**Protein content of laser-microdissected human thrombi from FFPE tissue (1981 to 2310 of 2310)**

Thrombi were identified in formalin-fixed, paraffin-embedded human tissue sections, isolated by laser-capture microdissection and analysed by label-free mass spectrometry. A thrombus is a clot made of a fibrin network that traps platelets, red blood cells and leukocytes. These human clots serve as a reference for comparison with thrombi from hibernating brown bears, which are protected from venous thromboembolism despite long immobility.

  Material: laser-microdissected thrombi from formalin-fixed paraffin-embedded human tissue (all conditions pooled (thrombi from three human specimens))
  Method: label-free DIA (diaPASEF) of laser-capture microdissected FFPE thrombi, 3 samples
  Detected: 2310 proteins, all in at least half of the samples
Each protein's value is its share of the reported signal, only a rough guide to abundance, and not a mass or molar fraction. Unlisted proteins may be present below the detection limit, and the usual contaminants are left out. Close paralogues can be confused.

rank,gene,description,share (ppm),seen_in
1981,NAAA,N-acylethanolamine-hydrolyzing acid amidase,20,2/3
1982,DDX23,Probable ATP-dependent RNA helicase DDX23,20,3/3
1983,AMDHD1,Probable imidazolonepropionase,20,2/3
1984,PTX3,Pentraxin-related protein PTX3,20,3/3
1985,CELA3A,Chymotrypsin-like elastase family member 3A,20,2/3
1986,RAB13,Ras-related protein Rab-13,20,3/3
1987,JPT1,Jupiter microtubule associated homolog 1,20,3/3
1988,ALOX15B,Polyunsaturated fatty acid lipoxygenase ALOX15B,20,2/3
1989,DAP,Death-associated protein 1,20,3/3
1990,FAF2,FAS-associated factor 2,20,3/3
1991,EHHADH,Peroxisomal bifunctional enzyme,20,2/3
1992,TSC22D4,TSC22 domain family protein 4,20,3/3
1993,YKT6,Synaptobrevin homolog YKT6,20,3/3
1994,MOB1B/MOB1A,MOB kinase activator 1B,19,3/3
1995,CPOX,"Oxygen-dependent coproporphyrinogen-III oxidase, mitochondrial",19,3/3
1996,CUL1,Cullin-1,19,3/3
1997,TP53I11,Tumor protein p53-inducible protein 11,19,3/3
1998,S100A13,Protein S100-A13,19,3/3
1999,PLXDC2,Plexin domain-containing protein 2,19,3/3
2000,CCAR2,Cell cycle and apoptosis regulator protein 2,19,3/3
2001,STING1,Stimulator of interferon genes protein,19,3/3
2002,RAP1GDS1,Rap1 GTPase-GDP dissociation stimulator 1,19,3/3
2003,AFG3L2,Mitochondrial inner membrane m-AAA protease component AFG3L2,19,3/3
2004,DYNC1LI1,Cytoplasmic dynein 1 light intermediate chain 1,19,3/3
2005,EEA1,Early endosome antigen 1,19,3/3
2006,ATG3,Ubiquitin-like-conjugating enzyme ATG3,19,3/3
2007,DPM1,Dolichol-phosphate mannosyltransferase subunit 1,19,2/3
2008,PGLYRP1,Peptidoglycan recognition protein 1,19,2/3
2009,RIC8A,Chaperone Ric-8A,19,3/3
2010,SCFD1,Sec1 family domain-containing protein 1,19,3/3
2011,SMU1,WD40 repeat-containing protein SMU1,19,3/3
2012,PBXIP1,Pre-B-cell leukemia transcription factor-interacting protein 1,19,2/3
2013,RAB3GAP2,Rab3 GTPase-activating protein non-catalytic subunit,19,3/3
2014,PRKCA,Protein kinase C alpha type,19,2/3
2015,SCRN2,Secernin-2,19,3/3
2016,GRK6,G protein-coupled receptor kinase 6,19,3/3
2017,APP,Amyloid-beta precursor protein,19,3/3
2018,NPL,N-acetylneuraminate lyase,19,3/3
2019,U2SURP,U2 snRNP-associated SURP motif-containing protein,19,3/3
2020,MFSD10,Major facilitator superfamily domain-containing protein 10,19,3/3
2021,SRP68,Signal recognition particle subunit SRP68,19,2/3
2022,DCTN3,Dynactin subunit 3,19,3/3
2023,MAPRE3,Microtubule-associated protein RP/EB family member 3,18,2/3
2024,PLD3,5'-3' exonuclease PLD3,18,3/3
2025,HSD17B8,(3R)-3-hydroxyacyl-CoA dehydrogenase,18,2/3
2026,CCDC6,Coiled-coil domain-containing protein 6,18,3/3
2027,DPM3,Dolichol-phosphate mannosyltransferase subunit 3,18,3/3
2028,TAOK1,Serine/threonine-protein kinase TAO1,18,3/3
2029,RANGAP1,Ran GTPase-activating protein 1,18,3/3
2030,HDLBP,Vigilin,18,3/3
2031,SHPK,Sedoheptulokinase,18,3/3
2032,ODF2,Outer dense fiber protein 2,18,2/3
2033,EXOC1,Exocyst complex component 1,18,3/3
2034,ITGAV,Integrin alpha-V,18,2/3
2035,EDF1,Endothelial differentiation-related factor 1,18,3/3
2036,IGF2BP2,Insulin-like growth factor 2 mRNA-binding protein 2,18,3/3
2037,ZMPSTE24,CAAX prenyl protease 1 homolog,18,3/3
2038,GGCT,Gamma-glutamylcyclotransferase,18,3/3
2039,CHID1,Chitinase domain-containing protein 1,18,3/3
2040,A0A5C2G8S9,IGH + IGL c230_heavy_IGHV3-33_IGHD3-10_IGHJ1,18,3/3
2041,HSPB6,Heat shock protein beta-6,18,2/3
2042,NT5C3A,Cytosolic 5'-nucleotidase 3A,18,3/3
2043,MICAL1,[F-actin]-monooxygenase MICAL1,18,3/3
2044,ABCC4,ATP-binding cassette sub-family C member 4,18,3/3
2045,GCN1,Stalled ribosome sensor GCN1,18,3/3
2046,EML4,Echinoderm microtubule-associated protein-like 4,18,3/3
2047,S100A16,Protein S100-A16,18,2/3
2048,STRAP,Serine-threonine kinase receptor-associated protein,18,3/3
2049,ISG15,Ubiquitin-like protein ISG15,17,3/3
2050,VAV1,Proto-oncogene vav,17,3/3
2051,ERH,Enhancer of rudimentary homolog,17,3/3
2052,A0A5C2H0H1,IG c1570_light_IGKV3-11_IGKJ3,17,3/3
2053,PRKG1,cGMP-dependent protein kinase 1,17,3/3
2054,MZB1,Marginal zone B- and B1-cell-specific protein,17,2/3
2055,ERMP1,Endoplasmic reticulum metallopeptidase 1,17,3/3
2056,APPL2,DCC-interacting protein 13-beta,17,3/3
2057,PIEZO1,Piezo-type mechanosensitive ion channel component 1,17,3/3
2058,MYO18A,Unconventional myosin-XVIIIa,17,3/3
2059,LUC7L3,Luc7-like protein 3,17,2/3
2060,SLC27A3,Long-chain fatty acid transport protein 3,17,3/3
2061,DNAJC13,DnaJ homolog subfamily C member 13,17,3/3
2062,ITPR2,"Inositol 1,4,5-trisphosphate-gated calcium channel ITPR2",17,3/3
2063,PADI2,Protein-arginine deiminase type-2,17,2/3
2064,ITPR3,"Inositol 1,4,5-trisphosphate-gated calcium channel ITPR3",17,3/3
2065,CNN3,Calponin-3,17,3/3
2066,SNRPA1,U2 small nuclear ribonucleoprotein A',17,3/3
2067,PPP1R14A,Protein phosphatase 1 regulatory subunit 14A,17,2/3
2068,FMNL1,Formin-like protein 1,17,3/3
2069,DYNC2H1,Cytoplasmic dynein 2 heavy chain 1,17,2/3
2070,NAE1,NEDD8-activating enzyme E1 regulatory subunit,17,3/3
2071,FAM63A,"Family with sequence similarity 63, member A, isoform CRA_b",17,2/3
2072,A0A5C2G5A4,IGH c169_heavy__IGHV3-33_IGHD6-19_IGHJ6,17,2/3
2073,GUCY1B1,Guanylate cyclase soluble subunit beta-1,17,3/3
2074,TOP2B,DNA topoisomerase 2-beta,17,3/3
2075,SERPINB9,Serpin B9,17,3/3
2076,PNPLA6,Patatin-like phospholipase domain-containing protein 6,17,3/3
2077,PIP4K2C,Phosphatidylinositol 5-phosphate 4-kinase type-2 gamma,16,3/3
2078,ZC3HAV1,Zinc finger CCCH-type antiviral protein 1,16,3/3
2079,FUCA1,Tissue alpha-L-fucosidase,16,2/3
2080,PRPF6,Pre-mRNA-processing factor 6,16,2/3
2081,PDS5A,Sister chromatid cohesion protein PDS5 homolog A,16,3/3
2082,PFKFB2,"6-phosphofructo-2-kinase/fructose-2,6-bisphosphatase 2",16,3/3
2083,ARFIP1,Arfaptin-1,16,3/3
2084,RBBP7,Histone-binding protein RBBP7,16,3/3
2085,SEC62,Translocation protein SEC62,16,3/3
2086,NCSTN,Nicastrin,16,3/3
2087,DEK,Protein DEK,16,3/3
2088,SGTA,Small glutamine-rich tetratricopeptide repeat-containing protein alpha,16,3/3
2089,CA4,Carbonic anhydrase 4,16,3/3
2090,IPO9,Importin-9,16,3/3
2091,ROCK1,Rho-associated protein kinase 1,16,3/3
2092,SERPINB7,Serpin B7,16,2/3
2093,NADK2,"NAD kinase 2, mitochondrial",16,2/3
2094,RCN2,Reticulocalbin-2,16,2/3
2095,GIMAP4,GTPase IMAP family member 4,16,3/3
2096,PURB,Transcriptional regulator protein Pur-beta,16,3/3
2097,STK4,Serine/threonine-protein kinase 4,16,3/3
2098,ARL3,ADP-ribosylation factor-like protein 3,16,3/3
2099,SLK,STE20-like serine/threonine-protein kinase,16,3/3
2100,DOK2,Docking protein 2,16,3/3
2101,MTDH,Protein LYRIC,16,3/3
2102,GDPD3,Lysophospholipase D GDPD3,16,2/3
2103,UBA3,NEDD8-activating enzyme E1 catalytic subunit,16,3/3
2104,ARAP1,"Arf-GAP with Rho-GAP domain, ANK repeat and PH domain-containing protein 1",16,3/3
2105,IGLV9-49,Immunoglobulin lambda variable 9-49,16,2/3
2106,GNA11,Guanine nucleotide-binding protein subunit alpha-11,16,2/3
2107,SSRP1,FACT complex subunit SSRP1,16,3/3
2108,SEC14L4,SEC14-like protein 4,15,3/3
2109,WDR91,WD repeat-containing protein 91,15,3/3
2110,A0A5C2GCQ4,IGH + IGL c468_light_IGLV3-25_IGLJ3,15,2/3
2111,USP7,Ubiquitin carboxyl-terminal hydrolase 7,15,3/3
2112,VPS18,Vacuolar protein sorting-associated protein 18 homolog,15,3/3
2113,SEC16A,Protein transport protein Sec16A,15,3/3
2114,UBA7,Ubiquitin-like modifier-activating enzyme 7,15,3/3
2115,SRP72,Signal recognition particle subunit SRP72,15,3/3
2116,DYNC1LI2,Cytoplasmic dynein 1 light intermediate chain 2,15,3/3
2117,LRRFIP1,Leucine-rich repeat flightless-interacting protein 1,15,3/3
2118,NDUFB5,"NADH dehydrogenase [ubiquinone] 1 beta subcomplex subunit 5, mitochondrial",15,3/3
2119,ASPH,Aspartyl/asparaginyl beta-hydroxylase,15,2/3
2120,SLMAP,Sarcolemmal membrane-associated protein,15,3/3
2121,ALDH1B1,"Aldehyde dehydrogenase X, mitochondrial",15,3/3
2122,APOL2,Apolipoprotein L2,15,2/3
2123,SERPINA6,Corticosteroid-binding globulin,15,3/3
2124,ALPP/ALPG,"Alkaline phosphatase, placental type",15,2/3
2125,DYNLRB1,Dynein light chain roadblock-type 1,15,2/3
2126,CLEC1B,C-type lectin domain family 1 member B,15,2/3
2127,PPP2R2A,Serine/threonine-protein phosphatase 2A 55 kDa regulatory subunit B alpha isoform,15,3/3
2128,VAPB,Vesicle-associated membrane protein-associated protein B/C,15,3/3
2129,FAM114A2,Protein FAM114A2,15,3/3
2130,PCYT2,Ethanolamine-phosphate cytidylyltransferase,15,3/3
2131,FXR1,RNA-binding protein FXR1,15,3/3
2132,TMX4,Thioredoxin-related transmembrane protein 4,15,3/3
2133,GALM,Galactose mutarotase,15,3/3
2134,WDFY1,WD repeat and FYVE domain-containing protein 1,15,3/3
2135,AAMDC,Mth938 domain-containing protein,15,3/3
2136,GHDC,GH3 domain-containing protein,15,3/3
2137,CD2AP,CD2-associated protein,14,3/3
2138,STK10,Serine/threonine-protein kinase 10,14,3/3
2139,ACOT9,"Acyl-coenzyme A thioesterase 9, mitochondrial",14,3/3
2140,WASHC5,WASH complex subunit 5,14,3/3
2141,SAMSN1,SAM domain-containing protein SAMSN-1,14,2/3
2142,AFDN,Afadin,14,2/3
2143,CLIC6,Chloride intracellular channel protein 6,14,2/3
2144,PSPC1,Paraspeckle component 1,14,2/3
2145,CCAR1,Cell division cycle and apoptosis regulator protein 1,14,3/3
2146,ALCAM,CD166 antigen,14,3/3
2147,ALDH18A1,Delta-1-pyrroline-5-carboxylate synthase,14,2/3
2148,ANKFY1,Rabankyrin-5,14,3/3
2149,VAMP7,Vesicle-associated membrane protein 7,14,2/3
2150,HACD3,Very-long-chain (3R)-3-hydroxyacyl-CoA dehydratase 3,14,2/3
2151,OPA1,"Dynamin-like GTPase OPA1, mitochondrial",14,3/3
2152,PITRM1,"Presequence protease, mitochondrial",14,3/3
2153,LGALS7,Galectin-7,14,2/3
2154,PKP1,Plakophilin-1,14,2/3
2155,UMPS,Uridine 5'-monophosphate synthase,14,3/3
2156,NCK2,Cytoplasmic protein NCK2,14,2/3
2157,GORASP2,Golgi reassembly-stacking protein 2,14,3/3
2158,HEL-S-95n,Epididymis secretory sperm binding protein Li 95n,14,2/3
2159,ATP6AP1,V-type proton ATPase subunit S1,13,3/3
2160,NUP43,Nucleoporin Nup43,13,2/3
2161,PMPCB,Mitochondrial-processing peptidase subunit beta,13,3/3
2162,NOP58,Nucleolar protein 58,13,2/3
2163,VPS45,Vacuolar protein sorting-associated protein 45,13,3/3
2164,HAO1,2-Hydroxyacid oxidase 1,13,2/3
2165,EIF5B,Eukaryotic translation initiation factor 5B,13,3/3
2166,RHOT1,Mitochondrial Rho GTPase 1,13,2/3
2167,ENO3,Beta-enolase,13,3/3
2168,LDHD,"Probable D-lactate dehydrogenase, mitochondrial",13,2/3
2169,PPP3R1,Calcineurin subunit B type 1,13,3/3
2170,ERBIN,Erbin,13,3/3
2171,TMED2,Transmembrane emp24 domain-containing protein 2,13,3/3
2172,NLRC4,NLR family CARD domain-containing protein 4,13,3/3
2173,IGHV2-26,Immunoglobulin heavy variable 2-26,13,3/3
2174,NAXD,ATP-dependent (S)-NAD(P)H-hydrate dehydratase,13,2/3
2175,ATP6V1F,V-type proton ATPase subunit F,13,3/3
2176,NRBP1,Nuclear receptor-binding protein,13,2/3
2177,CCDC88B,Coiled-coil domain-containing protein 88B,13,2/3
2178,RGPD3/RANBP2,RanBP2-like and GRIP domain-containing protein 3,13,3/3
2179,SF1,Splicing factor 1,13,3/3
2180,RARRES2,Retinoic acid receptor responder protein 2,13,3/3
2181,PABPC4,Polyadenylate-binding protein 4,13,2/3
2182,BCKDHA,"2-oxoisovalerate dehydrogenase subunit alpha, mitochondrial",13,2/3
2183,SORBS3,Vinexin,13,2/3
2184,TRNT1,"CCA tRNA nucleotidyltransferase 1, mitochondrial",13,3/3
2185,CD226,CD226 antigen,13,2/3
2186,TRIM58,E3 ubiquitin-protein ligase TRIM58,13,3/3
2187,IGHE,Immunoglobulin heavy constant epsilon,13,3/3
2188,CIAPIN1,Anamorsin,13,3/3
2189,ACACA,Acetyl-CoA carboxylase 1,13,2/3
2190,FBLN2,Fibulin-2,13,3/3
2191,PLCD1,"1-phosphatidylinositol 4,5-bisphosphate phosphodiesterase delta-1",12,2/3
2192,TAX1BP3,Tax1-binding protein 3,12,2/3
2193,SERPINA10,Protein Z-dependent protease inhibitor,12,2/3
2194,NAA50,N-alpha-acetyltransferase 50,12,3/3
2195,CAMK1,Calcium/calmodulin-dependent protein kinase type 1,12,2/3
2196,PCNP,PEST proteolytic signal-containing nuclear protein,12,3/3
2197,PGAM5,"Serine/threonine-protein phosphatase PGAM5, mitochondrial",12,2/3
2198,CHD4,Chromodomain-helicase-DNA-binding protein 4,12,2/3
2199,VBP1,Prefoldin subunit 3,12,3/3
2200,RNF213,E3 ubiquitin-protein ligase RNF213,12,2/3
2201,ABCF1,ATP-binding cassette sub-family F member 1,12,3/3
2202,STBD1,Starch-binding domain-containing protein 1,12,3/3
2203,HDHD5,Haloacid dehalogenase-like hydrolase domain-containing 5,12,2/3
2204,ELN,Elastin,12,2/3
2205,GTPBP2,GTP-binding protein 2,12,3/3
2206,PFN2,Profilin-2,12,3/3
2207,WDR18,WD repeat-containing protein 18,12,3/3
2208,PARP4,Protein mono-ADP-ribosyltransferase PARP4,11,2/3
2209,HACD2,Very-long-chain (3R)-3-hydroxyacyl-CoA dehydratase 2,11,2/3
2210,IFT70A/IFT70B,Intraflagellar transport protein 70A,11,2/3
2211,MAP1A,Microtubule-associated protein 1A,11,2/3
2212,RSL1D1,Ribosomal L1 domain-containing protein 1,11,2/3
2213,MTOR,Serine/threonine-protein kinase mTOR,11,3/3
2214,BCLAF1,Bcl-2-associated transcription factor 1,11,3/3
2215,A0A5C2GGY4,IG c234_light_IGKV3-20_IGKJ1,11,2/3
2216,KLK5,Kallikrein-5,11,2/3
2217,PPID,Peptidyl-prolyl cis-trans isomerase D,11,3/3
2218,PRKRA,Interferon-inducible double-stranded RNA-dependent protein kinase activator A,11,2/3
2219,UNC45A,Protein unc-45 homolog A,11,3/3
2220,CIT,Citron Rho-interacting kinase,11,2/3
2221,TJP3,Tight junction protein ZO-3,10,2/3
2222,LPCAT2,Lysophosphatidylcholine acyltransferase 2,10,2/3
2223,IDH3B,"Isocitrate dehydrogenase [NAD] subunit beta, mitochondrial",10,3/3
2224,MRPL47,Large ribosomal subunit protein uL29m,10,2/3
2225,UBASH3B,Ubiquitin-associated and SH3 domain-containing protein B,10,2/3
2226,FKBP11,Peptidyl-prolyl cis-trans isomerase FKBP11,10,2/3
2227,RAB44,Ras-related protein Rab-44,10,3/3
2228,GPT,Alanine aminotransferase 1,10,2/3
2229,PPOX,Protoporphyrinogen oxidase,10,2/3
2230,THEMIS2,Protein THEMIS2,10,3/3
2231,PYCR3,Pyrroline-5-carboxylate reductase 3,10,3/3
2232,AP3M1,AP-3 complex subunit mu-1,10,3/3
2233,RNPS1,RNA-binding protein with serine-rich domain 1,9.9,3/3
2234,TESC,Calcineurin B homologous protein 3,9.8,3/3
2235,UBE2J1,Ubiquitin-conjugating enzyme E2 J1,9.6,2/3
2236,CASS4,Cas scaffolding protein family member 4,9.4,2/3
2237,ITPR1,"Inositol 1,4,5-trisphosphate-gated calcium channel ITPR1",9.3,3/3
2238,IFI16,Gamma-interferon-inducible protein 16,9.3,3/3
2239,ACSS1,"Acetyl-coenzyme A synthetase 2-like, mitochondrial",9.3,2/3
2240,MTX1,Metaxin-1,9.3,2/3
2241,NID2,Nidogen-2,9.2,2/3
2242,LNPEP,Leucyl-cystinyl aminopeptidase,9.2,3/3
2243,NPTN,Neuroplastin,9.1,2/3
2244,GTF2I,General transcription factor II-I,9,2/3
2245,MPP7,MAGUK p55 subfamily member 7,9,2/3
2246,MMUT,"Methylmalonyl-CoA mutase, mitochondrial",9,2/3
2247,NT5DC1,5'-nucleotidase domain-containing protein 1,9,3/3
2248,ACP5,Tartrate-resistant acid phosphatase type 5,8.9,2/3
2249,TBC1D15,TBC1 domain family member 15,8.7,3/3
2250,RAD50,DNA repair protein RAD50,8.6,3/3
2251,CARMIL1,F-actin-uncapping protein LRRC16A,8.5,2/3
2252,EIF2AK2,"Interferon-induced, double-stranded RNA-activated protein kinase",8.5,3/3
2253,NBEAL2,Neurobeachin-like protein 2,8.4,3/3
2254,SEL1L,Protein sel-1 homolog 1,8.3,2/3
2255,VPS13C,Intermembrane lipid transfer protein VPS13C,8.2,2/3
2256,PCYT1A,Choline-phosphate cytidylyltransferase A,8.2,3/3
2257,CHMP3,Charged multivesicular body protein 3,8.1,3/3
2258,LIMA1,LIM domain and actin-binding protein 1,8.1,2/3
2259,KLC4,Kinesin light chain 4,8,2/3
2260,CELF2,CUGBP Elav-like family member 2,7.9,3/3
2261,NEB,Nebulin,7.9,2/3
2262,CHORDC1,Cysteine and histidine-rich domain-containing protein 1,7.9,3/3
2263,PRKAG1,5'-AMP-activated protein kinase subunit gamma-1,7.9,3/3
2264,ACAP1,"Arf-GAP with coiled-coil, ANK repeat and PH domain-containing protein 1",7.8,3/3
2265,PLA2G4A,Cytosolic phospholipase A2,7.8,2/3
2266,RCSD1,CapZ-interacting protein,7.8,2/3
2267,YY2/YY1,Transcription factor YY2,7.7,3/3
2268,RTN1,Reticulon-1,7.6,2/3
2269,SUPT16H,FACT complex subunit SPT16,7.6,2/3
2270,SORBS1,Sorbin and SH3 domain-containing protein 1,7.6,3/3
2271,MRPL38,Large ribosomal subunit protein mL38,7.6,2/3
2272,SKIC3,Superkiller complex protein 3,7.6,2/3
2273,CCL5,C-C motif chemokine 5,7.4,2/3
2274,UBTF,Nucleolar transcription factor 1,7.4,2/3
2275,EPB41L3,Band 4.1-like protein 3,7.3,2/3
2276,MAP4,Microtubule-associated protein 4,7.2,3/3
2277,BID,BH3-interacting domain death agonist,7.2,3/3
2278,DCAF7,DDB1- and CUL4-associated factor 7,7.2,2/3
2279,PPP2R5A,Serine/threonine-protein phosphatase 2A 56 kDa regulatory subunit alpha isoform,7.2,3/3
2280,EEFSEC,Selenocysteine-specific elongation factor,7,2/3
2281,CSRP2,Cysteine and glycine-rich protein 2,6.9,2/3
2282,NUP210,Nuclear pore membrane glycoprotein 210,6.7,2/3
2283,DHODH,"Dihydroorotate dehydrogenase (quinone), mitochondrial",6.6,3/3
2284,FGD3,"FYVE, RhoGEF and PH domain-containing protein 3",6.6,2/3
2285,AGPS,"Alkyldihydroxyacetonephosphate synthase, peroxisomal",6.5,3/3
2286,PDXDC1,Pyridoxal-dependent decarboxylase domain-containing protein 1,6.4,2/3
2287,PARVA,Alpha-parvin,6.3,2/3
2288,SMTN,Smoothelin,6.3,2/3
2289,TPR,Nucleoprotein TPR,6.3,2/3
2290,SUN1,SUN domain-containing protein 1,6.2,2/3
2291,RPRD1B,Regulation of nuclear pre-mRNA domain-containing protein 1B,6.2,2/3
2292,ACAP2,"Arf-GAP with coiled-coil, ANK repeat and PH domain-containing protein 2",6.1,3/3
2293,MIA2,Melanoma inhibitory activity protein 2,6,3/3
2294,TOMM70,Mitochondrial import receptor subunit TOM70,5.9,3/3
2295,DOCK5,Dedicator of cytokinesis protein 5,5.4,3/3
2296,HTRA2,"Serine protease HTRA2, mitochondrial",5.3,2/3
2297,MIA3,Transport and Golgi organization protein 1 homolog,5.1,2/3
2298,ECE1,Endothelin-converting enzyme 1,5.1,2/3
2299,COPS7B,COP9 signalosome complex subunit 7b,5.1,3/3
2300,MINK1,Misshapen-like kinase 1,4.8,2/3
2301,PLOD3,Multifunctional procollagen lysine hydroxylase and glycosyltransferase LH3,4.7,2/3
2302,SELENOM,Selenoprotein M,4.7,2/3
2303,FIS1,Mitochondrial fission 1 protein,4.7,2/3
2304,LILRA3,Leukocyte immunoglobulin-like receptor subfamily A member 3,4.3,2/3
2305,EPB41L1,Band 4.1-like protein 1,4.3,2/3
2306,ARMT1,Damage-control phosphatase ARMT1,3.8,3/3
2307,MAP1S,Microtubule-associated protein 1S,3.7,2/3
2308,DTD1,D-aminoacyl-tRNA deacylase 1,3.2,2/3
2309,PEAR1,Platelet endothelial aggregation receptor 1,3.1,2/3
2310,EML3,Echinoderm microtubule-associated protein-like 3,2.1,2/3